# VAMP722 Vesicle-associated membrane protein 722, Arabidopsis thaliana

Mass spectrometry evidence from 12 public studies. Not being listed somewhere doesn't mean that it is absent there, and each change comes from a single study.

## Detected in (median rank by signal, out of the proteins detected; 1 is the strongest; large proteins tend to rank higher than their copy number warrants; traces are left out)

* root	#980 of 7100 (4 studies, 650 to 3300)
* shoot	#1300 of 6100 (2 studies, 770 to 1900)
* whole plant	#1300 of 4300 (2 studies, 1200 to 1400)
* leaf	#1600 of 3800 (2 studies, 1000 to 2200)
* leaf epidermis (Arabidopsis thaliana with Fusarium graminearum)	#2300 of 3600 (1 study)

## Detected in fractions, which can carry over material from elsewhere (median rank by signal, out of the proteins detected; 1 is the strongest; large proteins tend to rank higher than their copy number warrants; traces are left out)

* cultured cells, clathrin-coated vesicles	#100 of 3400 (1 study)

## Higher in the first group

* iron deficiency vs control — rosette leaves of hydroponically grown Arabidopsis thaliana Col-0 plants — 1.8-fold (n=4)
* simultaneous copper and iron deficiency vs control — rosette leaves of hydroponically grown Arabidopsis thaliana Col-0 plants — 1.9-fold (n=4)
* nitrogen starvation vs control with nitrogen, in atg8 nine-gene mutant — Arabidopsis thaliana plants — 1.6-fold (n=4)

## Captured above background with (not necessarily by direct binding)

* CASP1-TurboID vs cytosolic TurboID — streptavidin pull-downs from roots of Arabidopsis thaliana seedlings fed biotin — quantified only in CASP1-TurboID (n=3)